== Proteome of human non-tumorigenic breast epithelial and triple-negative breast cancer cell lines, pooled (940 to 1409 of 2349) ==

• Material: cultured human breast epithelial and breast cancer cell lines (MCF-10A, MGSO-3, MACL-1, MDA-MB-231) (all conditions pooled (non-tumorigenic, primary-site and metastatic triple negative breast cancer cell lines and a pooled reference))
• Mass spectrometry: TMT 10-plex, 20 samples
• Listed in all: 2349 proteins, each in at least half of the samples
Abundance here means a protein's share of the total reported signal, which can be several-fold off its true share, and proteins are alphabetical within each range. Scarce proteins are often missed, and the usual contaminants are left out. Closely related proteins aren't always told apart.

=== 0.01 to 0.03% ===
Gene	Protein name
ABCE1	ATP-binding cassette sub-family E member 1
ABCF1	ATP-binding cassette sub-family F member 1
ACAA1	3-ketoacyl-CoA thiolase, peroxisomal
ACAA2	3-ketoacyl-CoA thiolase, mitochondrial
ACADM	Medium-chain specific acyl-CoA dehydrogenase, mitochondrial
ACBD3	Golgi resident protein GCP60
ACOT7	Cytosolic acyl coenzyme A thioester hydrolase
ACSL4	Long-chain-fatty-acid--CoA ligase 4
ADGRE5	Adhesion G protein-coupled receptor E5
ADSL	Adenylosuccinate lyase
AGK	Acylglycerol kinase, mitochondrial
AGPS	Alkyldihydroxyacetonephosphate synthase, peroxisomal
AHCYL1	S-adenosylhomocysteine hydrolase-like protein 1
AKR1A1	Aldo-keto reductase family 1 member A1
ALCAM	CD166 antigen
ALDH1A3	Retinaldehyde dehydrogenase 3
ALDH3A2	Aldehyde dehydrogenase family 3 member A2
ALG5	Dolichyl-phosphate beta-glucosyltransferase
ALPP/ALPG	Alkaline phosphatase, placental type
ANLN	Anillin
ANP32B	Acidic leucine-rich nuclear phosphoprotein 32 family member B
ANP32E	Acidic leucine-rich nuclear phosphoprotein 32 family member E
ANXA3	Annexin A3
AP1G1	AP-1 complex subunit gamma-1
AP1M1/AP1M2	AP-1 complex subunit mu-1
AP2S1	AP-2 complex subunit sigma
AP3B1	AP-3 complex subunit beta-1
APP	Amyloid-beta precursor protein
AQR	RNA helicase aquarius
ARF4	ADP-ribosylation factor 4
ARF5	ADP-ribosylation factor 5
ARL6IP1	ADP-ribosylation factor-like protein 6-interacting protein 1
ARL6IP5	PRA1 family protein 3
ASNS	Asparagine synthetase [glutamine-hydrolyzing]
ATL2	Atlastin-2
ATP5F1D	ATP synthase F(1) complex subunit delta, mitochondrial
ATP5F1E/ATP5F1EP2	ATP synthase F(1) complex subunit epsilon, mitochondrial
ATP5IF1	ATPase inhibitor, mitochondrial
ATP5MF	ATP synthase F(0) complex subunit f, mitochondrial
ATP5MG	ATP synthase F(0) complex subunit g, mitochondrial
ATP5MK	ATP synthase F(0) complex subunit k, mitochondrial
ATP5PF	ATP synthase peripheral stalk subunit F6, mitochondrial
ATP6V0A1	V-type proton ATPase 116 kDa subunit a 1
ATP6V1C1	V-type proton ATPase subunit C 1
ATP6V1F	V-type proton ATPase subunit F
ATP6V1G1	V-type proton ATPase subunit G 1
AUP1	Lipid droplet-regulating VLDL assembly factor AUP1
BAG2	BAG family molecular chaperone regulator 2
BAG3	BAG family molecular chaperone regulator 3
BAG6	Large proline-rich protein BAG6
BAIAP2	BAR/IMD domain-containing adapter protein 2
BAZ1B	Tyrosine-protein kinase BAZ1B
BLVRB	Flavin reductase (NADPH)
BRIX1	Ribosome biogenesis protein BRX1 homolog
BSG	Basigin
C11orf98	Uncharacterized protein C11orf98
CAPN2	Calpain-2 catalytic subunit
CAPZA1	F-actin-capping protein subunit alpha-1
CAPZA2	F-actin-capping protein subunit alpha-2
CARS1	Cysteine--tRNA ligase, cytoplasmic
CAVIN3	Caveolae-associated protein 3
CCDC124	Coiled-coil domain-containing protein 124
CCDC47	PAT complex subunit CCDC47
CCDC6	Coiled-coil domain-containing protein 6
CD2AP	CD2-associated protein
CD47	Leukocyte surface antigen CD47
CDC73	Parafibromin
CDH1	Cadherin-1
CDV3	Protein CDV3 homolog
CEP170	Centrosomal protein of 170 kDa
CFL2	Cofilin-2
CHCHD3	MICOS complex subunit MIC19
CHERP	Calcium homeostasis endoplasmic reticulum protein
CHMP1A	Charged multivesicular body protein 1a
CHMP1B	Charged multivesicular body protein 1b
CHMP5	Charged multivesicular body protein 5
CIRBP	Cold-inducible RNA-binding protein
CISD1	CDGSH iron-sulfur domain-containing protein 1
CMPK1	UMP-CMP kinase
CNDP2	Cytosolic non-specific dipeptidase
CNN3	Calponin-3
COLGALT1	Procollagen galactosyltransferase 1
COPG2	Coatomer subunit gamma-2
COPS2	COP9 signalosome complex subunit 2
CORO1B	Coronin-1B
COX6C	Cytochrome c oxidase subunit 6C
COX7A2	Cytochrome c oxidase subunit 7A2, mitochondrial
COX7C	Cytochrome c oxidase subunit 7C, mitochondrial
CPNE3	Copine-3
CSRP1	Cysteine and glycine-rich protein 1
CSTF1	Cleavage stimulation factor subunit 1
CSTF3	Cleavage stimulation factor subunit 3
CTNNBL1	Beta-catenin-like protein 1
CTPS1	CTP synthase 1
CTSZ	Cathepsin Z
CUL1	Cullin-1
CUL3	Cullin-3
CWC15	Spliceosome-associated protein CWC15 homolog
CYB5A	Cytochrome b5
CYB5B	Cytochrome b5 type B
CYB5R1	NADH-cytochrome b5 reductase 1
CYC1	Cytochrome c1, heme protein, mitochondrial
CYP51A1	Lanosterol 14-alpha demethylase
DAD1	Dolichyl-diphosphooligosaccharide--protein glycosyltransferase subunit DAD1
DAP	Death-associated protein 1
DAP3	Small ribosomal subunit protein mS29
DBNL	Drebrin-like protein
DDX47	Probable ATP-dependent RNA helicase DDX47
DDX50	ATP-dependent RNA helicase DDX50
DDX6	Probable ATP-dependent RNA helicase DDX6
DKC1	H/ACA ribonucleoprotein complex subunit DKC1
DLG1	Disks large homolog 1
DNAJA1	DnaJ homolog subfamily A member 1
DNAJA3	DnaJ homolog subfamily A member 3, mitochondrial
DNAJB12	DnaJ homolog subfamily B member 12
DNAJC7	DnaJ homolog subfamily C member 7
DNAJC8	DnaJ homolog subfamily C member 8
DNAJC9	DnaJ homolog subfamily C member 9
DNMT1	DNA (cytosine-5)-methyltransferase 1
DOCK7	Dedicator of cytokinesis protein 7
DSTN	Destrin
DTYMK	Thymidylate kinase
DYNC1I2	Cytoplasmic dynein 1 intermediate chain 2
DYNLL1	Dynein light chain 1, cytoplasmic
DYNLL2	Dynein light chain 2, cytoplasmic
DYNLRB1/DYNLRB2	Dynein light chain roadblock-type 1
ECH1	Delta(3,5)-Delta(2,4)-dienoyl-CoA isomerase, mitochondrial
EDF1	Endothelial differentiation-related factor 1
EEF1E1	Eukaryotic translation elongation factor 1 epsilon-1
EHD2	EH domain-containing protein 2
EIF1/EIF1B	Eukaryotic translation initiation factor 1
EIF2A	Eukaryotic translation initiation factor 2A
EIF3M	Eukaryotic translation initiation factor 3 subunit M
EMC1	ER membrane protein complex subunit 1
EMG1	Ribosomal RNA small subunit methyltransferase NEP1
ENO2	Gamma-enolase
EPHA2	Ephrin type-A receptor 2
EPHX1	Epoxide hydrolase 1
EPS15L1	Epidermal growth factor receptor substrate 15-like 1
EPS8L2	Epidermal growth factor receptor kinase substrate 8-like protein 2
ERGIC1	Endoplasmic reticulum-Golgi intermediate compartment protein 1
ERLIN1	Erlin-1
ESYT2	Extended synaptotagmin-2
EWSR1	RNA-binding protein EWS
EXOSC10	Exosome complex component 10
EXOSC6	Exosome complex component MTR3
F11R	Junctional adhesion molecule A
FABP4	Fatty acid-binding protein, adipocyte
FAF2	FAS-associated factor 2
FAM120A	Constitutive coactivator of PPAR-gamma-like protein 1
FAM83H	Protein FAM83H
FARSB	Phenylalanine--tRNA ligase beta subunit
FDFT1	Squalene synthase
FEN1	Flap endonuclease 1
FIP1L1	Pre-mRNA 3'-end-processing factor FIP1
FKBP9	Peptidyl-prolyl cis-trans isomerase FKBP9
FOXK1	Forkhead box protein K1
FSCN1	Fascin
FXR2	RNA-binding protein FXR2
GADD45GIP1	Large ribosomal subunit protein mL64
GAR1	H/ACA ribonucleoprotein complex subunit 1
GET3	ATPase GET3
GFM1	Elongation factor G, mitochondrial
GFPT1	Glutamine--fructose-6-phosphate aminotransferase [isomerizing] 1
GHITM	Growth hormone-inducible transmembrane protein
GLG1	Golgi apparatus protein 1
GLO1	Lactoylglutathione lyase
GLRX3	Glutaredoxin-3
GMPS	GMP synthase [glutamine-hydrolyzing]
GNA11/GNA14	Guanine nucleotide-binding protein subunit alpha-11
GNB1	Guanine nucleotide-binding protein G(I)/G(S)/G(T) subunit beta-1
GNG12	Guanine nucleotide-binding protein G(I)/G(S)/G(O) subunit gamma-12
GNL2	Nucleolar GTP-binding protein 2
GNL3	Guanine nucleotide-binding protein-like 3
GOSR1	Golgi SNAP receptor complex member 1
GOT1	Aspartate aminotransferase, cytoplasmic
GRB2	Growth factor receptor-bound protein 2
GRSF1	G-rich sequence factor 1
GSTO1	Glutathione S-transferase omega-1
GTF2F1	General transcription factor IIF subunit 1
GTF2F2	General transcription factor IIF subunit 2
GYG1	Glycogenin-1
H2BC26	Histone H2B type 3-B
HADH	Hydroxyacyl-coenzyme A dehydrogenase, mitochondrial
HDGFL2	Hepatoma-derived growth factor-related protein 2
HEATR1	HEAT repeat-containing protein 1
HEXB	Beta-hexosaminidase subunit beta
HGS	Hepatocyte growth factor-regulated tyrosine kinase substrate
HLA-A	HLA class I histocompatibility antigen, A alpha chain
HLA-C	HLA class I histocompatibility antigen, C alpha chain
HMGB3	High mobility group protein B3
HPRT1	Hypoxanthine-guanine phosphoribosyltransferase
HSD17B12	Very-long-chain 3-oxoacyl-CoA reductase
HSDL2	Hydroxysteroid dehydrogenase-like protein 2
IDH3G	Isocitrate dehydrogenase [NAD] subunit gamma, mitochondrial
IGF2BP2	Insulin-like growth factor 2 mRNA-binding protein 2
IK	Protein Red
ILK	Scaffold protein ILK
IMP3	U3 small nucleolar ribonucleoprotein protein IMP3
INF2	Inverted formin-2
IPO7	Importin-7
IPO9	Importin-9
ITPR3	Inositol 1,4,5-trisphosphate-gated calcium channel ITPR3
JPT1	Jupiter microtubule associated homolog 1
LAD1	Ladinin-1
LARP4	La-related protein 4
LCN2	Neutrophil gelatinase-associated lipocalin
LGALS3BP	Galectin-3-binding protein
LIN7C	Protein lin-7 homolog C
LMF2	Lipase maturation factor 2
LRRC47	Leucine-rich repeat-containing protein 47
LSM6	U6 snRNA-associated Sm-like protein LSm6
LUC7L3	Luc7-like protein 3
LYPLA1	Acyl-protein thioesterase 1
MAK16	Protein MAK16 homolog
MARS1	Methionine--tRNA ligase, cytoplasmic
MAT2A	S-adenosylmethionine synthase isoform type-2
MBNL1/MBNL2	Muscleblind-like protein 1
MCTS1	Malignant T-cell-amplified sequence 1
MISP	Mitotic interactor and substrate of PLK1
MIX23	Protein MIX23
MMAB	Corrinoid adenosyltransferase MMAB
MOGS	Mannosyl-oligosaccharide glucosidase
MPHOSPH10	U3 small nucleolar ribonucleoprotein protein MPP10
MRPL11	Large ribosomal subunit protein uL11m
MRPL12	Large ribosomal subunit protein bL12m
MRPL2	Large ribosomal subunit protein uL2m
MRPL30	Large ribosomal subunit protein uL30m
MRPL39	Large ribosomal subunit protein mL39
MRPS22	Small ribosomal subunit protein mS22
MRPS28	Small ribosomal subunit protein bS1m
MRTO4	mRNA turnover protein 4 homolog
MSH2	DNA mismatch repair protein Msh2
MT-CO2	Cytochrome c oxidase subunit 2
MTAP	S-methyl-5'-thioadenosine phosphorylase
MTCH1	Mitochondrial carrier homolog 1
MTCH2	Mitochondrial carrier homolog 2
MVP	Major vault protein
MYH14	Myosin-14
NAMPT	Nicotinamide phosphoribosyltransferase
NANS	N-acetylneuraminate-9-phosphate synthase
NAP1L4	Nucleosome assembly protein 1-like 4
NARS1	Asparagine--tRNA ligase, cytoplasmic
NCBP2	Nuclear cap-binding protein subunit 2
NCEH1	Neutral cholesterol ester hydrolase 1
NCLN	BOS complex subunit NCLN
NCOA5	Nuclear receptor coactivator 5
NDUFA4	Cytochrome c oxidase subunit NDUFA4
NDUFA9	NADH dehydrogenase [ubiquinone] 1 alpha subcomplex subunit 9, mitochondrial
NDUFAB1	Acyl carrier protein, mitochondrial
NDUFB10	NADH dehydrogenase [ubiquinone] 1 beta subcomplex subunit 10
NDUFS3	NADH dehydrogenase [ubiquinone] iron-sulfur protein 3, mitochondrial
NDUFS4	NADH dehydrogenase [ubiquinone] iron-sulfur protein 4, mitochondrial
NDUFS8	NADH dehydrogenase [ubiquinone] iron-sulfur protein 8, mitochondrial
NDUFV1	NADH dehydrogenase [ubiquinone] flavoprotein 1, mitochondrial
NDUFV2	NADH dehydrogenase [ubiquinone] flavoprotein 2, mitochondrial
NIPSNAP2	Protein NipSnap homolog 2
NOL11	Nucleolar protein 11
NRAS	GTPase NRas
NUCB2	Nucleobindin-2
NUDT5	ADP-sugar pyrophosphatase
NUP153	Nuclear pore complex protein Nup153
NUP205	Nuclear pore complex protein Nup205
NUP214	Nuclear pore complex protein Nup214
NUP35	Nucleoporin NUP35
NUP54	Nucleoporin p54
NUP62	Nuclear pore glycoprotein p62
NXF1	Nuclear RNA export factor 1
OCIAD1	OCIA domain-containing protein 1
OTUB1	Ubiquitin thioesterase OTUB1
PACSIN3	Protein kinase C and casein kinase substrate in neurons protein 3
PAF1	RNA polymerase II-associated factor 1 homolog
PALLD	Palladin
PALM2AKAP2	PALM2-AKAP2 fusion protein
PARVA	Alpha-parvin
PCMT1	Protein-L-isoaspartate(D-aspartate) O-methyltransferase
PDCD11	Protein RRP5 homolog
PDCD5	Programmed cell death protein 5
PDLIM5	PDZ and LIM domain protein 5
PDS5B	Sister chromatid cohesion protein PDS5 homolog B
PEA15	Astrocytic phosphoprotein PEA-15
PES1	Pescadillo homolog
PFDN1	Prefoldin subunit 1
PFN2	Profilin-2
PGM1	Phosphoglucomutase-1
PIGT	GPI-anchor transamidase component PIGT
PIN1	Peptidyl-prolyl cis-trans isomerase NIMA-interacting 1
PKP2	Plakophilin-2
PLAA	Phospholipase A-2-activating protein
PLOD3	Multifunctional procollagen lysine hydroxylase and glycosyltransferase LH3
PLS3	Plastin-3
PML	Protein PML
PMPCA	Mitochondrial-processing peptidase subunit alpha
PNP	Purine nucleoside phosphorylase
POLDIP2	Polymerase delta-interacting protein 2
POLDIP3	Polymerase delta-interacting protein 3
POLR1C	DNA-directed RNA polymerases I and III subunit RPAC1
POLR2E	DNA-directed RNA polymerases I, II, and III subunit RPABC1
PPAN	Suppressor of SWI4 1 homolog
PPP1CC	Serine/threonine-protein phosphatase PP1-gamma catalytic subunit
PPP2CA	Serine/threonine-protein phosphatase 2A catalytic subunit alpha isoform
PPP2R2A	Serine/threonine-protein phosphatase 2A 55 kDa regulatory subunit B alpha isoform
PPT1	Palmitoyl-protein thioesterase 1
PRDX6	Peroxiredoxin-6
PRMT5	Protein arginine N-methyltransferase 5
PRP4K	Serine/threonine-protein kinase PRP4 homolog
PRPF31	U4/U6 small nuclear ribonucleoprotein Prp31
PRPF4	U4/U6 small nuclear ribonucleoprotein Prp4
PRPS1	Ribose-phosphate pyrophosphokinase 1
PRXL2A	Peroxiredoxin-like 2A
PSIP1	PC4 and SFRS1-interacting protein
PSMB1	Proteasome subunit beta type-1
PSMB2	Proteasome subunit beta type-2
PSMB4	Proteasome subunit beta type-4
PSMD14	26S proteasome non-ATPase regulatory subunit 14
PSMD7	26S proteasome non-ATPase regulatory subunit 7
PSME2	Proteasome activator complex subunit 2
PTMS	Parathymosin
PTPN1	Tyrosine-protein phosphatase non-receptor type 1
PUM2	Pumilio homolog 2
PUM3	Pumilio homolog 3
PUS7	Pseudouridylate synthase 7 homolog
PYCR2	Pyrroline-5-carboxylate reductase 2
QKI	KH domain-containing RNA-binding protein QKI
RAB21	Ras-related protein Rab-21
RAB5A	Ras-related protein Rab-5A
RAB5B	Ras-related protein Rab-5B
RAB8A/RAB8B	Ras-related protein Rab-8A
RABL3	Rab-like protein 3
RAD50	DNA repair protein RAD50
RAE1	mRNA export factor RAE1
RALA	Ras-related protein Ral-A
RAP2B/RAP2A	Ras-related protein Rap-2b
RBBP7	Histone-binding protein RBBP7
RBFOX2/RBFOX1/RBFOX3	RNA binding protein fox-1 homolog 2
RBM12	RNA-binding protein 12
RBM22	Pre-mRNA-splicing factor RBM22
RBM27	RNA-binding protein 27
RBM28	RNA-binding protein 28
RBM4/RBM4B	RNA-binding protein 4
RBM42	RNA-binding protein 42
RBM8A	RNA-binding protein 8A
RECQL	ATP-dependent DNA helicase Q1
REEP5	Receptor expression-enhancing protein 5
REXO2	Oligoribonuclease, mitochondrial
RHEB	GTP-binding protein Rheb
RPRD1B	Regulation of nuclear pre-mRNA domain-containing protein 1B
RRP12	RRP12-like protein
RRP15	RRP15-like protein
RSU1	Ras suppressor protein 1
S100A13	Protein S100-A13
S100A14	Protein S100-A14
S100A4	Protein S100-A4
SAE1	SUMO-activating enzyme subunit 1
SAMM50	Sorting and assembly machinery component 50 homolog
SAR1A	Small COPII coat GTPase SAR1A
SARS1	Serine--tRNA ligase, cytoplasmic
SBDS	Ribosome maturation protein SBDS
SDCBP	Syntenin-1
SEC11A	Signal peptidase complex catalytic subunit SEC11A
SEC31A	Protein transport protein Sec31A
SEC63	Translocation protein SEC63 homolog
SEH1L	Nucleoporin SEH1
SELENOF	Selenoprotein F
SERF2	Small EDRK-rich factor 2
SERPINB5	Serpin B5
SF3A2	Splicing factor 3A subunit 2
SF3B4	Splicing factor 3B subunit 4
SH3BGRL	Adapter SH3BGRL
SKP1	S-phase kinase-associated protein 1
SLC25A12	Electrogenic aspartate/glutamate antiporter SLC25A12, mitochondrial
SLC25A6	ADP/ATP translocase 3
SLC7A5	Large neutral amino acids transporter small subunit 1
SLIRP	SRA stem-loop-interacting RNA-binding protein, mitochondrial
SMAP	Small acidic protein
SMARCC1	SWI/SNF complex subunit SMARCC1
SMARCC2	SWI/SNF complex subunit SMARCC2
SNRPC	U1 small nuclear ribonucleoprotein C
SNRPD3	Small nuclear ribonucleoprotein Sm D3
SNX3	Sorting nexin-3
SNX5	Sorting nexin-5
SNX6	Sorting nexin-6
SOD1	Superoxide dismutase [Cu-Zn]
SPAG9	C-Jun-amino-terminal kinase-interacting protein 4
SPCS2	Signal peptidase complex subunit 2
SQSTM1	Sequestosome-1
SREK1	Splicing regulatory glutamine/lysine-rich protein 1
SRI	Sorcin
SRP54	Signal recognition particle subunit SRP54
SRPRB	Signal recognition particle receptor subunit beta
SRSF10	Serine/arginine-rich splicing factor 10
SRSF4	Serine/arginine-rich splicing factor 4
STAT1	Signal transducer and activator of transcription 1-alpha/beta
STX12	Syntaxin-12
SUB1	Activated RNA polymerase II transcriptional coactivator p15
SUGT1	Protein SGT1 homolog
SUMF2	Inactive C-alpha-formylglycine-generating enzyme 2
SUMO1/SUMO1P1	Small ubiquitin-related modifier 1
SUMO2	Small ubiquitin-related modifier 2
SYNJ2BP	Synaptojanin-2-binding protein
TACSTD2	Tumor-associated calcium signal transducer 2
TAF15	TATA-binding protein-associated factor 2N
TBCA	Tubulin-specific chaperone A
TECR	Very-long-chain enoyl-CoA reductase
TES	Testin
TFG	Protein TFG
THEM6	Protein THEM6
THOP1	Thimet oligopeptidase
TIMM13	Mitochondrial import inner membrane translocase subunit Tim13
TIMM23/TIMM23B	Mitochondrial import inner membrane translocase subunit Tim23
TIMM44	Mitochondrial import inner membrane translocase subunit TIM44
TIMM50	Mitochondrial import inner membrane translocase subunit TIM50
TIMM8B	Mitochondrial import inner membrane translocase subunit Tim8 B
TIMM9	Mitochondrial import inner membrane translocase subunit Tim9
TJP2	Tight junction protein 2
TM9SF2	Transmembrane 9 superfamily member 2
TM9SF3	Transmembrane 9 superfamily member 3
TMA7	Translation machinery-associated protein 7
TMCO1	Calcium load-activated calcium channel
TMED7	Transmembrane emp24 domain-containing protein 7
TMEM109	Voltage-gated monoatomic cation channel TMEM109
TMEM165	Putative divalent cation/proton antiporter TMEM165
TMEM33	Transmembrane protein 33
TMX1	Thioredoxin-related transmembrane protein 1
TMX3	Protein disulfide-isomerase TMX3
TNKS1BP1	182 kDa tankyrase-1-binding protein
TNPO1	Transportin-1
TOMM34	Mitochondrial import receptor subunit TOM34
TPM1	Tropomyosin alpha-1 chain
TPM2	Tropomyosin beta chain
TPP2	Tripeptidyl-peptidase 2
TRIP11	Thyroid receptor-interacting protein 11
TRIR	Telomerase RNA component interacting RNase
TSN	Translin
TTLL12	Tubulin--tyrosine ligase-like protein 12
TUBA4A	Tubulin alpha-4A chain
TXNDC12	Thioredoxin domain-containing protein 12
UBAP2	Ubiquitin-associated protein 2
UBE2L3/UBE2L5	Ubiquitin-conjugating enzyme E2 L3
UBE2M	NEDD8-conjugating enzyme Ubc12
UBE2N/UBE2NL	Ubiquitin-conjugating enzyme E2 N
UBXN1	UBX domain-containing protein 1
UCHL3	Ubiquitin carboxyl-terminal hydrolase isozyme L3
UCHL5	Ubiquitin carboxyl-terminal hydrolase isozyme L5
UFD1	Ubiquitin recognition factor in ER-associated degradation protein 1
UFL1	E3 UFM1-protein ligase 1
UGP2	UTP--glucose-1-phosphate uridylyltransferase
UMPS	Uridine 5'-monophosphate synthase
UQCRFS1/UQCRFS1P1	Cytochrome b-c1 complex subunit Rieske, mitochondrial
USO1	General vesicular transport factor p115
UTP15	U3 small nucleolar RNA-associated protein 15 homolog
UTP3	Something about silencing protein 10
UTRN	Utrophin
VAMP8	Vesicle-associated membrane protein 8
VAPB	Vesicle-associated membrane protein-associated protein B/C
VPS33A	Vacuolar protein sorting-associated protein 33A
VPS35	Vacuolar protein sorting-associated protein 35
VRK1	Serine/threonine-protein kinase VRK1
WARS1	Tryptophan--tRNA ligase, cytoplasmic
WDR12	Ribosome biogenesis protein WDR12
WDR43	WD repeat-containing protein 43
WIZ	Protein Wiz
XPNPEP1	Xaa-Pro aminopeptidase 1
YARS2	Tyrosine--tRNA ligase, mitochondrial
YLPM1	YLP motif-containing protein 1
YWHAH	14-3-3 protein eta
YY1/YY2/ZFP42	Transcriptional repressor protein YY1
ZC3H15	Zinc finger CCCH domain-containing protein 15
ZNF185	Zinc finger protein 185
ZNF207	BUB3-interacting and GLEBS motif-containing protein ZNF207